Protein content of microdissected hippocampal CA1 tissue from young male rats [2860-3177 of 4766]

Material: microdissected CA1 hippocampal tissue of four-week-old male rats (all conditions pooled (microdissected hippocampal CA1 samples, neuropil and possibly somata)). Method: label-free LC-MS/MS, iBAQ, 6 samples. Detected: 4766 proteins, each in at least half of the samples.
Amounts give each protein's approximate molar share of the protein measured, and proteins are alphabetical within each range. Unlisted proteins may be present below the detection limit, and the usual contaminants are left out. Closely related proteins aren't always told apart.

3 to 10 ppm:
* A0A0G2K8L9
* Aamp
* Abhd14b
* Abhd3
* Abraxas2
* Acbd3
* Ache
* Acsf3
* Adcy2
* Adgrb2
* Adgrg1
* Ago1
* Aif1
* Aifm3
* Akap2
* Akr1e2
* Anapc5
* Ankfy1
* Ankrd13d
* Aplp1
* Aplp2
* Apod
* Arap1
* Arfgap2
* Arfgef2
* Arhgap23
* Arhgap26
* Arhgap32
* Arhgdib
* Arih1
* Arl6
* Armc8
* Aspa
* Atl2
* Atxn2
* Atxn7l3b
* Avl9
* Bax
* Bcl2l1
* Birc6
* Bltp3b
* Bphl
* Btbd8
* Bzw2
* Cacna1b
* Camlg
* Ccdc124
* Ccdc43
* Cd38
* Cd44
* Cd82
* Cdc5l
* Cdk14
* Cdk9
* Clasp1
* Clcn3
* Cldn10
* Clic1
* Clstn1
* Cluh
* Cnot9
* Coa5
* Coa7
* Commd10
* Commd6
* Commd8
* Coq5
* Cpm
* Cpne8
* Cryz
* Ctsl
* Cyp51a1
* Dap3
* Dcc
* Dcun1d2
* Ddn
* Derl1
* Dhcr7
* Diaph1
* Dip2b
* Dip2c
* Dis3l2
* Dkc1
* Dpy30
* Dtx3
* Ebag9
* Echdc1
* Edc4
* Ehd4
* Eif5a2
* Epha5
* Epha6
* Eps8
* Exoc6
* Exoc6b
* Fam114a2
* Fam120b
* Fam120c
* Fam98a
* Fga
* Fgg
* Flii
* Fnta
* G2
* G6pc
* Gatad2b
* Get1
* Get4
* Ggct
* Gldc
* Gnpda2
* Golt1b
* Grsf1
* Gucy1b1
* Hax1
* Hcfc1
* Hddc2
* Hectd3
* Hectd4
* Hook3
* Hopx
* Hsdl2
* Ilk
* Inf2
* Isca1
* Islr2
* Isyna1
* Kank4
* Kcnip2
* Kcnq2
* Ktn1
* Lactb
* Lgals5/Lgals9
* Lmo7
* Lpcat3
* Lpcat4
* Lrba
* Lzic
* Lzts2
* Macrod1
* Maip1
* Man2c1
* Mark1
* Matk
* Mavs
* Mboat7
* Meak7
* Megf9
* Memo1
* Minpp1
* Mmab
* Mob2
* Mogs
* Mrpl1
* Mrpl22
* Mrps17
* Mrps18b
* Mrps22
* Mrps27
* Mrps35
* Mrps7
* Mtap
* Mtmr12
* Mtmr9
* Mtor
* Ndel1
* Ndufaf5
* Ndufaf7
* Neo1
* Nkain4
* Nol3
* Nos1
* Ntng2
* Osbpl8
* P2ry12
* Pank4
* Pcdhac2
* Pcsk2
* Pfkfb2
* Pik3c3
* Pik3r4
* Pip4p1
* Pip4p2
* Pitrm1
* Pja2
* Plcd1
* Plcg1
* Polr2h
* Ppfia4
* Ppm1g
* Ppp1r12c
* Ppp2r5a
* Pptc7
* Prcp
* Preb
* Prkab2
* Prkci
* Prodh
* Prpf8
* Prps2
* Prr36
* Psme2
* Ptdss1
* Ptges2
* Ptpn23
* Ptprf
* Q6AY72 – UPF0449 protein C19orf25 homolog
* Rab11fip5
* Rab22a
* Rabgef1
* Rad23a
* Ranbp9
* Rasa1
* Rbfox3
* Rbm25l1
* Rdh13
* Rmnd1
* Rnase4
* Ro60
* Robo1
* Rrbp1
* Rrm2b
* Rsu1
* Sart3
* Sash1
* Scaf4
* Scly
* Scoc
* Sdc3
* Sec11a
* Sec62
* Sel1l
* Sephs1
* Sestd1
* Setd3
* Sh2b1
* Skic2
* Skic3
* Slc13a5
* Slc14a1
* Slc22a17
* Slc2a13
* Slc30a1
* Slc30a9
* Slc39a10
* Slc44a1
* Slc44a2
* Slc7a8
* Slc9a6
* Smad2
* Smarca4
* Smarce1
* Snap47
* Snapin
* Snx15
* Spart
* Spcs3
* Spon1
* Srp54
* Srrm2
* Srrt
* Ss18l1
* St6galnac1
* Stambp
* Stim1
* Stim2
* Stk25
* Stt3b
* Stx16
* Synrg
* Syt11
* Syt17
* Taf15
* Tagln
* Tax1bp3
* Tbl1xr1
* Tbl2
* Timm17b
* Timm23
* Tle5
* Tmem222
* Tmem41b
* Tmt1a
* Top1
* Tra2a
* Traf3
* Trappc13
* Trappc8
* Trim23
* Trim32
* Ttpal
* Tubg1
* Txndc9
* Uba6
* Ube2f
* Ube4b
* Ubl7
* Ubxn6
* Uchl5
* Umps
* Uqcc4
* Usp10
* Usp12
* Usp30
* Vac14
* Vcam1
* Vipas39
* Vmp1
* Vps11
* Vps13c
* Vps33b
* Vps37b
* Vps37c
* Vps4b
* Washc1
* Xrcc6
* Yif1b
* Ythdf3